**Bmal1, Basic helix-loop-helix ARNT-like protein 1 in Mus musculus**

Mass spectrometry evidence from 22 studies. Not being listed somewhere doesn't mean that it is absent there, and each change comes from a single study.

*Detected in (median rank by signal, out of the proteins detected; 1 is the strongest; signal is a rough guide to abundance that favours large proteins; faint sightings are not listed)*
- forebrain excitatory neurons | no. 1600 of 4700 (1 study)
- colon epithelium (Mus musculus with Citrobacter rodentium) | no. 2900 of 6300 (1 study)
- colon epithelial cells | no. 3100 of 7300 (2 studies, 2600 to 3600)
- astrocytes | no. 3600 of 6200 (1 study)
- retina | no. 4100 of 7300 (1 study)
- glomeruli | no. 5200 of 9700 (1 study)
- pancreatic cancer cells | no. 4500 of 7100 (1 study)
- IMG microglial cells | no. 5400 of 8300 (1 study)
- kidney glomerulus | no. 5600 of 8800 (1 study)
- colon | no. 5900 of 9400 (2 studies, 5500 to 6300)
- bone marrow-derived macrophages | no. 5400 of 7800 (1 study)
- liver | no. 6300 of 11000 (1 study)
- kidney | no. 6800 of 11000 (1 study)
- brain | no. 6900 of 11000 (1 study)

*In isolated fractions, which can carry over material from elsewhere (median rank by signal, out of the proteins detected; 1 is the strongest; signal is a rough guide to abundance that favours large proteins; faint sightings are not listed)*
- liver, pericentric heterochromatin | no. 540 of 2100 (1 study)

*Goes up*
- mouse embryonic stem cells (E14TG2a) differentiated towards epiblast-like cells | 48 h of epiblast-like cell induction vs untreated | 1.6x (n=4)

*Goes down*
- cultured early preimplantation embryos of mice | cycloheximide (12 h) vs untreated (12 h) | quantified only in Control 12 h (n=2)
- mouse Hepa1-6 hepatoma cells | 6-AN/Cys@ZIF-8 (24 h) vs untreated | 1.9x (n=4)
- primary hepatocytes isolated from mouse liver, cultured | Lrrc58 siRNA B vs scramble siRNA | 1.3x (n=5)
- mouse oocytes and preimplantation embryos | late 2-cell embryo vs late 1-cell embryo | 4.5x (n=3)

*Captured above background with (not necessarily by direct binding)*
- chromatin immunoprecipitates from formaldehyde-crosslinked kidney of C57BL/6N mice | CLOCK pull-down vs IgG control, ZT4 | quantified only in CLOCK ZT4 (n=4)
- anti-BMAL1, anti-CLOCK and control IgG chromatin pull-downs from crosslinked nuclear extracts of kidney of adult C57BL/6N mice | BMAL1 pull-down vs control IgG | quantified only in Kidney BMAL1 (n=4)
- pull-downs from nucleoplasmic fractions of livers of wild-type mice vs pull-downs from pooled nucleoplasmic and nucleolar fractions of livers of wild-type mice | BMAL1 pull-down vs IgG, nucleoplasmic fraction at ZT8 | 1400x (n=4)
- pull-downs from nucleolar fractions of livers of wild-type mice vs pull-downs from pooled nucleoplasmic and nucleolar fractions of livers of wild-type mice | BMAL1 pull-down vs IgG, nucleolar fraction at ZT8 | 1800x (n=4)
- pull-downs from nucleoplasmic fractions of livers of wild-type mice vs pull-downs from pooled nucleoplasmic and nucleolar fractions of livers of wild-type mice | BMAL1 pull-down vs IgG, nucleoplasmic fraction at ZT20 | 2000x (n=4)
- pull-downs from nucleolar fractions of livers of wild-type mice vs pull-downs from pooled nucleoplasmic and nucleolar fractions of livers of wild-type mice | BMAL1 pull-down vs IgG, nucleolar fraction at ZT20 | 2500x (n=4)
- immunoprecipitates from liver nuclear extracts of mice | anti-PER2 immunoprecipitation vs IgG control, wild-type extract | quantified only in PER2 IP wild-type (n=2)
- immunoprecipitates from liver nuclear extracts of mice | anti-PER2 immunoprecipitation from wild-type vs Per1/2 knockout extract | quantified only in PER2 IP wild-type (n=2)
- immunoprecipitates from liver nuclear extracts of mice | anti-CRY1 immunoprecipitation from wild-type vs Cry1/2 knockout extract, ZT0 | quantified only in CRY1 IP WT ZT0 (n=2)
- chromatin immunoprecipitates from formaldehyde-crosslinked liver of C57BL/6N mice | BMAL1 pull-down vs IgG control, ZT7 | quantified only in BMAL1 ZT7 (n=4)
- chromatin immunoprecipitates from formaldehyde-crosslinked liver of C57BL/6N mice | CLOCK pull-down vs IgG control, ZT7 | quantified only in CLOCK ZT7 (n=4)
- benzonase-treated chromatin immunoprecipitates from formaldehyde-crosslinked liver of C57BL/6N mice | PROX1 pull-down vs IgG control, with benzonase | quantified only in PROX1 (n=4)
- benzonase-treated chromatin immunoprecipitates from formaldehyde-crosslinked liver of C57BL/6N mice | BMAL1 pull-down vs IgG control, with benzonase | quantified only in BMAL1 (n=4)
- chromatin immunoprecipitates from formaldehyde-crosslinked lung of C57BL/6N mice | BMAL1 pull-down vs IgG control, ZT4 | quantified only in BMAL1 ZT4 (n=3)
- chromatin immunoprecipitates from formaldehyde-crosslinked lung of C57BL/6N mice | CLOCK pull-down vs IgG control, ZT4 | quantified only in CLOCK ZT4 (n=3)
- chromatin immunoprecipitates from formaldehyde-crosslinked lung of C57BL/6N mice | BMAL1 pull-down vs IgG control, ZT7 | quantified only in BMAL1 ZT7 (n=3)
- chromatin immunoprecipitates from formaldehyde-crosslinked lung of C57BL/6N mice | CLOCK pull-down vs IgG control, ZT7 | quantified only in CLOCK ZT7 (n=3)
- chromatin immunoprecipitates from formaldehyde-crosslinked lung of C57BL/6N mice | BMAL1 pull-down vs IgG control, ZT10 | quantified only in BMAL1 ZT10 (n=3)
- anti-BMAL1, anti-CLOCK and control IgG chromatin pull-downs from crosslinked nuclear extracts of lung of adult C57BL/6N mice | BMAL1 pull-down vs control IgG | quantified only in Lung BMAL1 (n=4)
- anti-BMAL1, anti-CLOCK and control IgG chromatin pull-downs from crosslinked nuclear extracts of lung of adult C57BL/6N mice | CLOCK pull-down vs control IgG | quantified only in Lung CLOCK (n=4)